**Soluble secreted proteins of human LoVo colorectal cancer cells [1-353 of 2120]**

LoVo is a human colorectal adenocarcinoma cell line derived from a metastasis. Conditioned medium collected over 18 hours was concentrated and cleared of vesicles by a 100,000 g spin, and the remaining soluble fraction was profiled. These cells were the untreated controls in a study of lipopolysaccharide effects on colorectal cancer cell secretion.

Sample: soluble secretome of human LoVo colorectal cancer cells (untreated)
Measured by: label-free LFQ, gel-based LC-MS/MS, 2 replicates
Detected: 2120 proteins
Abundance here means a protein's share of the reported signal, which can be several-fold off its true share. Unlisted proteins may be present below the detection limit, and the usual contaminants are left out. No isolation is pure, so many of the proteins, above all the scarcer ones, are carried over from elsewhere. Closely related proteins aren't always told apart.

gene,accession,name,amount (%)
ENO1,P06733,Alpha-enolase,2.9
ALDOA,P04075,Fructose-bisphosphate aldolase A,2.1
LYZ,P61626,Lysozyme C,1.9
LDHB/LDHC,P07195,L-lactate dehydrogenase B chain,1.8
PPIA/PPIAL4A/PPIAL4D,P62937,Peptidyl-prolyl cis-trans isomerase A,1.8
HSP90AB1/HSP90AB3P,P08238,Heat shock protein HSP 90-beta,1.7
LDHA,P00338,L-lactate dehydrogenase A chain,1.7
HSPA8,P11142,Heat shock cognate 71 kDa protein,1.7
PKM/PKLR,P14618,Pyruvate kinase PKM,1.6
KRT18,P05783,"Keratin, type I cytoskeletal 18",1.5
TPI1,P60174,Triosephosphate isomerase,1.3
PRDX1,Q06830,Peroxiredoxin-1,1.3
YWHAZ,P63104,14-3-3 protein zeta/delta,1.2
MMP7,P09237,Matrilysin,1.2
PPIB,P23284,Peptidyl-prolyl cis-trans isomerase B,1.1
B2M,P61769,Beta-2-microglobulin,1.1
PGK1,P00558,Phosphoglycerate kinase 1,1.1
SERPINE2,P07093,Glia-derived nexin,1
ACTN4,O43707,Alpha-actinin-4,0.9
LCN2,P80188,Neutrophil gelatinase-associated lipocalin,0.88
CFL1,P23528,Cofilin-1,0.85
LMNA,P02545,Prelamin-A/C,0.84
FLNB,O75369,Filamin-B,0.81
TKT,P29401,Transketolase,0.8
HNRNPA1,P09651,Heterogeneous nuclear ribonucleoprotein A1,0.78
PFN1,P07737,Profilin-1,0.76
CLEC3A,O75596,C-type lectin domain family 3 member A,0.76
GAPDH/GAPDHS,P04406,Glyceraldehyde-3-phosphate dehydrogenase,0.73
NME2,P22392,Nucleoside diphosphate kinase B,0.7
CST3,P01034,Cystatin-C,0.69
GPI,P06744,Glucose-6-phosphate isomerase,0.61
GSTP1,P09211,Glutathione S-transferase P,0.61
PCSK9,Q8NBP7,Proprotein convertase subtilisin/kexin type 9,0.6
PDIA3,P30101,Protein disulfide-isomerase A3,0.6
HNRNPA2B1,P22626,Heterogeneous nuclear ribonucleoproteins A2/B1,0.58
EZR,P15311,Ezrin,0.57
CLIC1,O00299,Chloride intracellular channel protein 1,0.57
TIMP1,P01033,Metalloproteinase inhibitor 1,0.55
HMGB1/HMGB1P1,P09429,High mobility group protein B1,0.54
TAGLN2/TAGLN3,P37802,Transgelin-2,0.54
HSP90AA1/HSP90AA2P/HSP90AA4P,P07900,Heat shock protein HSP 90-alpha,0.53
FASN,P49327,Fatty acid synthase,0.5
MDH2,P40926,"Malate dehydrogenase, mitochondrial",0.49
LGALS3BP,Q08380,Galectin-3-binding protein,0.49
PA2G4,Q9UQ80,Proliferation-associated protein 2G4,0.48
RPS27A/UBA52,P62979,Ubiquitin-ribosomal protein eS31 fusion protein,0.47
GDF15,Q99988,Growth/differentiation factor 15,0.47
PEBP1,P30086,Phosphatidylethanolamine-binding protein 1,0.45
EEF2,P13639,Elongation factor 2,0.44
PGAM1/PGAM4/PGAM2,P18669,Phosphoglycerate mutase 1,0.43
HSPA1A,P08107,Heat shock 70 kDa protein 1A/1B,0.42
AGR2,O95994,Anterior gradient protein 2 homolog,0.41
GDI2,P50395,Rab GDP dissociation inhibitor beta,0.41
PSAP,P07602,Prosaposin,0.39
YWHAE,P62258,14-3-3 protein epsilon,0.39
DKK1/DKK2,O94907,Dickkopf-related protein 1,0.38
HEXB,P07686,Beta-hexosaminidase subunit beta,0.37
SERPINB5,P36952,Serpin B5,0.37
HSPA5,P11021,Endoplasmic reticulum chaperone BiP,0.35
EIF5A/EIF5AL1/EIF5A2,P63241,Eukaryotic translation initiation factor 5A-1,0.34
PARK7,Q99497,Parkinson disease protein 7,0.34
MSN,P26038,Moesin,0.33
SPON1,Q9HCB6,Spondin-1,0.3
CRABP2,P29373,Cellular retinoic acid-binding protein 2,0.29
MYH9/ACIN1,P35579,Myosin-9,0.29
LGALS3,P17931,Galectin-3,0.28
CDH1,P12830,Cadherin-1,0.27
EEF1A1/EEF1A1P5,P68104,Elongation factor 1-alpha 1,0.27
MDH1,P40925,"Malate dehydrogenase, cytoplasmic",0.27
CCT8,P50990,T-complex protein 1 subunit theta,0.27
HSP90B1/HSP90B2P,P14625,Endoplasmin,0.25
NCL,P19338,Nucleolin,0.25
HNRNPD,Q14103,Heterogeneous nuclear ribonucleoprotein D0,0.25
YWHAB,P31946,14-3-3 protein beta/alpha,0.25
CTSD,P07339,Cathepsin D,0.25
TIMP2,P16035,Metalloproteinase inhibitor 2,0.24
S100A6,P06703,Protein S100-A6,0.24
CTSZ,Q9UBR2,Cathepsin Z,0.24
IQGAP1,P46940,Ras GTPase-activating-like protein IQGAP1,0.24
AHCY,P23526,Adenosylhomocysteinase,0.23
VCP,P55072,Transitional endoplasmic reticulum ATPase,0.23
TPM3,P06753,Tropomyosin alpha-3 chain,0.23
FAT1,Q14517,Protocadherin Fat 1,0.23
HSPA4,P34932,Heat shock 70 kDa protein 4,0.23
YWHAG,P61981,14-3-3 protein gamma,0.23
GOT1,P17174,"Aspartate aminotransferase, cytoplasmic",0.23
CLTC,Q00610,Clathrin heavy chain 1,0.22
IGF2,P01344,Insulin-like growth factor 2,0.22
PLOD3,O60568,Multifunctional procollagen lysine hydroxylase and glycosyltransferase LH3,0.22
CDH17,Q12864,Cadherin-17,0.22
GOT2,P00505,"Aspartate aminotransferase, mitochondrial",0.22
CLSTN1,O94985,Calsyntenin-1,0.22
TGFBI,Q15582,Transforming growth factor-beta-induced protein ig-h3,0.21
KLK6,Q92876,Kallikrein-6,0.2
KLK10,O43240,Kallikrein-10,0.2
FKBP4,Q02790,Peptidyl-prolyl cis-trans isomerase FKBP4,0.19
MIF,P14174,Macrophage migration inhibitory factor,0.19
TALDO1,P37837,Transaldolase,0.19
PLEC,Q15149,Plectin,0.19
HSPD1,P10809,"60 kDa heat shock protein, mitochondrial",0.18
VCL,P18206,Vinculin,0.18
MDK,P21741,Midkine,0.18
NPM1,P06748,Nucleophosmin,0.18
HMGB2,P26583,High mobility group protein B2,0.18
PRDX2,P32119,Peroxiredoxin-2,0.18
FLNA,P21333,Filamin-A,0.18
PGD,P52209,"6-phosphogluconate dehydrogenase, decarboxylating",0.17
GGH,Q92820,Gamma-glutamyl hydrolase,0.17
CSE1L,P55060,Exportin-2,0.17
IGFBP4,P22692,Insulin-like growth factor-binding protein 4,0.17
GSTO1,P78417,Glutathione S-transferase omega-1,0.17
DSG2,Q14126,Desmoglein-2,0.17
H2AC14/H2AC12/H2AC18/…,Q99878,Histone H2A type 1-J,0.17
HSPE1,P61604,"10 kDa heat shock protein, mitochondrial",0.16
HNRNPK,P61978,Heterogeneous nuclear ribonucleoprotein K,0.16
THBS1,P07996,Thrombospondin-1,0.16
PSMA1,P25786,Proteasome subunit alpha type-1,0.16
COCH,O43405,Cochlin,0.16
IDH1,O75874,Isocitrate dehydrogenase [NADP] cytoplasmic,0.16
DDX39B,Q13838,Spliceosome RNA helicase DDX39B,0.16
NPC2,P61916,NPC intracellular cholesterol transporter 2,0.16
H4C1,P62805,Histone H4,0.16
RPS12,P25398,Small ribosomal subunit protein eS12,0.15
PRDX6,P30041,Peroxiredoxin-6,0.15
CYCS,P99999,Cytochrome c,0.15
GLO1,Q04760,Lactoylglutathione lyase,0.15
SFN,P31947,14-3-3 protein sigma,0.15
EIF4A1,P60842,Eukaryotic initiation factor 4A-I,0.15
PSAT1,Q9Y617,Phosphoserine aminotransferase,0.14
DDB1,Q16531,DNA damage-binding protein 1,0.14
GCNT3,O95395,"Beta-1,3-galactosyl-O-glycosyl-glycoprotein beta-1,6-N-acetylglucosaminyltransferase 3",0.14
P4HB,P07237,Protein disulfide-isomerase,0.14
SYNCRIP,O60506,Heterogeneous nuclear ribonucleoprotein Q,0.14
RAN,P62826,GTP-binding nuclear protein Ran,0.14
LGMN,Q99538,Legumain,0.14
TCP1,P17987,T-complex protein 1 subunit alpha,0.14
PCNA,P12004,Proliferating cell nuclear antigen,0.14
PYGB,P11216,"Glycogen phosphorylase, brain form",0.14
CCT3,P49368,T-complex protein 1 subunit gamma,0.14
SERPINB1/SERPINI2,P30740,Leukocyte elastase inhibitor,0.14
PABPC1/PABPC3/PABPC5,P11940,Polyadenylate-binding protein 1,0.14
UBA1,P22314,Ubiquitin-like modifier-activating enzyme 1,0.13
XRCC6,P12956,X-ray repair cross-complementing protein 6,0.13
CTSL,P07711,Procathepsin L,0.13
RPLP0/RPLP0P6,P05388,Large ribosomal subunit protein uL10,0.13
RPL12,P30050,Large ribosomal subunit protein uL11,0.13
SPINK1,P00995,Serine protease inhibitor Kazal-type 1,0.13
FDPS,P14324,Farnesyl pyrophosphate synthase,0.13
GANAB,Q14697,Neutral alpha-glucosidase AB,0.13
SNRPD2,P62316,Small nuclear ribonucleoprotein Sm D2,0.12
LTA4H,P09960,Leukotriene A-4 hydrolase,0.12
GRN,P28799,Progranulin,0.12
STIP1,P31948,Stress-induced-phosphoprotein 1,0.12
YWHAQ,P27348,14-3-3 protein theta,0.12
ACTN1,P12814,Alpha-actinin-1,0.12
PTBP1,P26599,Polypyrimidine tract-binding protein 1,0.12
CKMT1A,P12532,"Creatine kinase U-type, mitochondrial",0.12
PDCD6IP,Q8WUM4,Programmed cell death 6-interacting protein,0.12
FABP5/FABP5P3,Q01469,Fatty acid-binding protein 5,0.12
CCT2,P78371,T-complex protein 1 subunit beta,0.12
PLBD1,Q6P4A8,Phospholipase B-like 1,0.12
PSMA6,P60900,Proteasome subunit alpha type-6,0.12
RBMX,P38159,"RNA-binding motif protein, X chromosome",0.11
PSMA7/PSMA8,O14818,Proteasome subunit alpha type-7,0.11
ILF3,Q12906,Interleukin enhancer-binding factor 3,0.11
UBE2N,P61088,Ubiquitin-conjugating enzyme E2 N,0.11
CCT7,Q99832,T-complex protein 1 subunit eta,0.11
LGALS4,P56470,Galectin-4,0.11
DSTN,P60981,Destrin,0.11
ARHGDIA,P52565,Rho GDP-dissociation inhibitor 1,0.11
EEF1G,P26641,Elongation factor 1-gamma,0.11
PSMB1,P20618,Proteasome subunit beta type-1,0.11
RPSA,P08865,Small ribosomal subunit protein uS2,0.11
HNRNPC/HNRNPCL1,P07910,Heterogeneous nuclear ribonucleoproteins C1/C2,0.11
CCL15/CCL3/CCL23,Q16663,C-C motif chemokine 15,0.11
GGCT,O75223,Gamma-glutamylcyclotransferase,0.11
CD9,P21926,CD9 antigen,0.11
RARRES1,P49788,Retinoic acid receptor responder protein 1,0.11
TUBB4B,P68371,Tubulin beta-4B chain,0.1
HNRNPAB,Q99729,Heterogeneous nuclear ribonucleoprotein A/B,0.1
APEX1,P27695,DNA repair nuclease/redox regulator APEX1,0.1
SERPINB6,P35237,Serpin B6,0.1
SDF4,Q9BRK5,45 kDa calcium-binding protein,0.1
XRCC5,P13010,X-ray repair cross-complementing protein 5,0.1
CCT5,P48643,T-complex protein 1 subunit epsilon,0.1
NUCB1,Q02818,Nucleobindin-1,0.1
S100A11,P31949,Protein S100-A11,0.1
CAND1/CAND2,Q86VP6,Cullin-associated NEDD8-dissociated protein 1,0.1
PPA1,Q15181,Inorganic pyrophosphatase,0.1
H2BC14/H2BC15/H2BC9/…,Q99879,Histone H2B type 1-M,0.1
PRKCSH,P14314,Glucosidase 2 subunit beta,0.1
LAMC1,P11047,Laminin subunit gamma-1,0.098
PSMB5,P28074,Proteasome subunit beta type-5,0.096
PNP,P00491,Purine nucleoside phosphorylase,0.096
CALU,O43852,Calumenin,0.095
MYL6,P60660,Myosin light polypeptide 6,0.094
GLOD4,Q9HC38,Glyoxalase domain-containing protein 4,0.094
PLOD1,Q02809,"Procollagen-lysine,2-oxoglutarate 5-dioxygenase 1",0.094
UBE2V1,Q13404,Ubiquitin-conjugating enzyme E2 variant 1,0.093
OLA1,Q9NTK5,Obg-like ATPase 1,0.093
PSMB6,P28072,Proteasome subunit beta type-6,0.093
HEXA,P06865,Beta-hexosaminidase subunit alpha,0.093
ILF2,Q12905,Interleukin enhancer-binding factor 2,0.093
MAT2A,P31153,S-adenosylmethionine synthase isoform type-2,0.092
SFPQ,P23246,"Splicing factor, proline- and glutamine-rich",0.092
S100A4,P26447,Protein S100-A4,0.092
JUP,F5GWP8,Junction plakoglobin,0.092
YWHAH,Q04917,14-3-3 protein eta,0.092
RAC1,P63000,Ras-related C3 botulinum toxin substrate 1,0.09
CSTB,P04080,Cystatin-B,0.089
YBX1,P67809,Y-box-binding protein 1,0.089
PTGES3,Q15185,Prostaglandin E synthase 3,0.089
PSME1,Q06323,Proteasome activator complex subunit 1,0.088
KPNB1,Q14974,Importin subunit beta-1,0.088
PCBP1/PCBP4,Q15365,Poly(rC)-binding protein 1,0.084
PDIA6,Q15084,Protein disulfide-isomerase A6,0.084
ACLY,P53396,ATP-citrate synthase,0.083
COMT,P21964,Catechol O-methyltransferase,0.083
CBR1,P16152,Carbonyl reductase [NADPH] 1,0.083
ANP32B,Q92688,Acidic leucine-rich nuclear phosphoprotein 32 family member B,0.083
CACYBP,Q9HB71,Calcyclin-binding protein,0.082
S100P,P25815,Protein S100-P,0.082
MOB4,Q9Y3A3,MOB-like protein phocein,0.082
TPPP3,Q9BW30,Tubulin polymerization-promoting protein family member 3,0.082
S100A10,P60903,Protein S100-A10,0.081
TBCA,O75347,Tubulin-specific chaperone A,0.081
HNRNPF,P52597,Heterogeneous nuclear ribonucleoprotein F,0.08
MIA,Q16674,Melanoma-derived growth regulatory protein,0.08
QSOX1,O00391,Sulfhydryl oxidase 1,0.08
ALDOC,P09972,Fructose-bisphosphate aldolase C,0.079
TARS1/TARS2,P26639,"Threonine--tRNA ligase 1, cytoplasmic",0.079
PSMA4,P25789,Proteasome subunit alpha type-4,0.079
H3C15/H3-3A/H3-4/…,Q71DI3,Histone H3.2,0.078
SOD1,P00441,Superoxide dismutase [Cu-Zn],0.078
ADAM10,O14672,Disintegrin and metalloproteinase domain-containing protein 10,0.077
HARS1,P12081,"Histidine--tRNA ligase, cytoplasmic",0.076
CCT6A,P40227,T-complex protein 1 subunit zeta,0.076
CCT4,P50991,T-complex protein 1 subunit delta,0.076
SOD3,P08294,Extracellular superoxide dismutase [Cu-Zn],0.075
PDIA4,P13667,Protein disulfide-isomerase A4,0.075
RACK1,P63244,Small ribosomal subunit protein RACK1,0.075
CD81,P60033,CD81 antigen,0.074
GNS,P15586,N-acetylglucosamine-6-sulfatase,0.074
CMPK1,P30085,UMP-CMP kinase,0.074
ME1/ME3,P48163,NADP-dependent malic enzyme,0.074
TPT1/TPT1P8,P13693,Translationally-controlled tumor protein,0.073
SH3BGRL3,Q9H299,SH3 domain-binding glutamic acid-rich-like protein 3,0.073
LAMB1,P07942,Laminin subunit beta-1,0.072
CKB,P12277,Creatine kinase B-type,0.071
CAP1/CAP2,Q01518,Adenylyl cyclase-associated protein 1,0.071
HDGF,P51858,Hepatoma-derived growth factor,0.071
FUBP1,Q96AE4,Far upstream element-binding protein 1,0.071
PSMB2,P49721,Proteasome subunit beta type-2,0.071
DDAH1,O94760,"N(G),N(G)-dimethylarginine dimethylaminohydrolase 1",0.07
COL6A1,P12109,Collagen alpha-1(VI) chain,0.07
SNCG,O76070,Gamma-synuclein,0.069
AGRN,O00468,Agrin,0.069
ACAT2,Q9BWD1,"Acetyl-CoA acetyltransferase, cytosolic",0.069
CTNNA1/CTNNA3,P35221,Catenin alpha-1,0.069
AARS1,P49588,"Alanine--tRNA ligase, cytoplasmic",0.069
RNH1,P13489,Ribonuclease inhibitor,0.069
PTPRK,Q15262,Receptor-type tyrosine-protein phosphatase kappa,0.068
CRYZ,Q08257,Quinone oxidoreductase,0.068
ATP6AP2,O75787,Renin receptor,0.068
PARP1,P09874,Poly [ADP-ribose] polymerase 1,0.068
SET,Q01105,Protein SET,0.068
AREG,P15514,Amphiregulin,0.067
UBE2I,P63279,SUMO-conjugating enzyme UBC9,0.066
EPRS1,P07814,Bifunctional glutamate/proline--tRNA ligase,0.066
RCC2,Q9P258,Protein RCC2,0.066
PRDX5,P30044,"Peroxiredoxin-5, mitochondrial",0.065
TPP1,O14773,Tripeptidyl-peptidase 1,0.065
SPTAN1,Q13813,"Spectrin alpha chain, non-erythrocytic 1",0.065
EIF6,P56537,Eukaryotic translation initiation factor 6,0.065
MET,P08581,Hepatocyte growth factor receptor,0.065
RPL10A,P62906,Large ribosomal subunit protein uL1,0.065
CAPG,P40121,Macrophage-capping protein,0.064
MTAP,Q13126,S-methyl-5'-thioadenosine phosphorylase,0.064
PSMA2,P25787,Proteasome subunit alpha type-2,0.064
NUDC,Q9Y266,Nuclear migration protein nudC,0.064
CAPZB,P47756,F-actin-capping protein subunit beta,0.064
ISG15,P05161,Ubiquitin-like protein ISG15,0.064
WDR1,O75083,WD repeat-containing protein 1,0.063
ATIC,P31939,Bifunctional purine biosynthesis protein ATIC,0.063
ARPC4,P59998,Actin-related protein 2/3 complex subunit 4,0.062
TFRC/TFR2,P02786,Transferrin receptor protein 1,0.062
NUDT5,Q9UKK9,ADP-sugar pyrophosphatase,0.061
GOLM1,Q8NBJ4,Golgi membrane protein 1,0.061
EIF2S3/EIF2S3B,P41091,Eukaryotic translation initiation factor 2 subunit 3,0.061
HSPG2,P98160,Basement membrane-specific heparan sulfate proteoglycan core protein,0.061
CLIC4/CLIC2,Q9Y696,Chloride intracellular channel protein 4,0.061
TLN1,Q9Y490,Talin-1,0.061
CTH,P32929,Cystathionine gamma-lyase,0.061
HNRNPL,P14866,Heterogeneous nuclear ribonucleoprotein L,0.06
EIF1AX,P47813,"Eukaryotic translation initiation factor 1A, X-chromosomal",0.06
AKR1A1,P14550,Aldo-keto reductase family 1 member A1,0.059
RAB7A,P51149,Ras-related protein Rab-7a,0.059
PAICS,P22234,Bifunctional phosphoribosylaminoimidazole carboxylase/phosphoribosylaminoimidazole succinocarboxamide synthetase,0.059
SPTBN1,Q01082,"Spectrin beta chain, non-erythrocytic 1",0.059
SDCBP,O00560,Syntenin-1,0.059
RANBP1,P43487,Ran-specific GTPase-activating protein,0.058
FAM3C,Q92520,Protein FAM3C,0.058
COTL1,Q14019,Coactosin-like protein,0.058
LMNB1,P20700,Lamin-B1,0.058
REG4,Q9BYZ8,Regenerating islet-derived protein 4,0.057
AK2,P54819,"Adenylate kinase 2, mitochondrial",0.057
GNPDA1,P46926,Glucosamine-6-phosphate deaminase 1,0.057
TPR,P12270,Nucleoprotein TPR,0.057
IPO5,O00410,Importin-5,0.056
RBBP4,Q09028,Histone-binding protein RBBP4,0.056
RPS3,P23396,Small ribosomal subunit protein uS3,0.056
LTBP4,Q8N2S1,Latent-transforming growth factor beta-binding protein 4,0.056
PSME2,Q9UL46,Proteasome activator complex subunit 2,0.055
GARS1,P41250,Glycine--tRNA ligase,0.054
SNRPA,P09012,U1 small nuclear ribonucleoprotein A,0.054
PSMB3,P49720,Proteasome subunit beta type-3,0.054
PPP2R1A,P30153,Serine/threonine-protein phosphatase 2A 65 kDa regulatory subunit A alpha isoform,0.054
GSN/DNAI7,P06396,Gelsolin,0.053
PSMA5,P28066,Proteasome subunit alpha type-5,0.053
SORD,Q00796,Sorbitol dehydrogenase,0.053
SF3B3,Q15393,Splicing factor 3B subunit 3,0.052
NUDT21,O43809,Cleavage and polyadenylation specificity factor subunit 5,0.052
NPNT,Q6UXI9,Nephronectin,0.052
RNPEP,Q9H4A4,Aminopeptidase B,0.052
CALR,P27797,Calreticulin,0.052
FSCN1,Q16658,Fascin,0.051
TXNDC5,Q8NBS9,Thioredoxin domain-containing protein 5,0.051
SNRPD3,P62318,Small nuclear ribonucleoprotein Sm D3,0.05
PRDX3,P30048,"Thioredoxin-dependent peroxide reductase, mitochondrial",0.05
TSN,Q15631,Translin,0.05
ST13/ST13P5/ST13P4,P50502,Hsc70-interacting protein,0.05
AP2B1,P63010,AP-2 complex subunit beta,0.05
DHX9,Q08211,ATP-dependent RNA helicase A,0.049
NME1,P15531,Nucleoside diphosphate kinase A,0.049
SNRPD1,P62314,Small nuclear ribonucleoprotein Sm D1,0.049
TXN,P10599,Thioredoxin,0.049
SRI,P30626,Sorcin,0.049
EIF2S1,P05198,Eukaryotic translation initiation factor 2 subunit 1,0.048
RNASET2,O00584,Ribonuclease T2,0.048
RAB11B/RAB11A,Q15907,Ras-related protein Rab-11B,0.048
ETF1,P62495,Eukaryotic peptide chain release factor subunit 1,0.048
ENO2,P09104,Gamma-enolase,0.048
CTSA,P10619,Lysosomal protective protein,0.048
MAPRE1,Q15691,Microtubule-associated protein RP/EB family member 1,0.047
OTUB1,Q96FW1,Ubiquitin thioesterase OTUB1,0.047
FKBP1A/FKBP1C,P62942,Peptidyl-prolyl cis-trans isomerase FKBP1A,0.047
PAFAH1B1,P43034,Platelet-activating factor acetylhydrolase IB subunit beta,0.047
PGLS,O95336,6-phosphogluconolactonase,0.047
KTN1,Q86UP2,Kinectin,0.047
CORO1C/CORO6,Q9ULV4,Coronin-1C,0.046
TINAGL1,Q9GZM7,Tubulointerstitial nephritis antigen-like,0.046
BLVRB,P30043,Flavin reductase (NADPH),0.046
CD109,Q6YHK3,CD109 antigen,0.045

Several classically secreted proteins rank near the top together with abundant cytosolic enzymes. They include lysozyme, lipocalin-2, MMP7, glia-derived nexin (SERPINE2), cystatin C, TIMP1, PCSK9 and GDF15.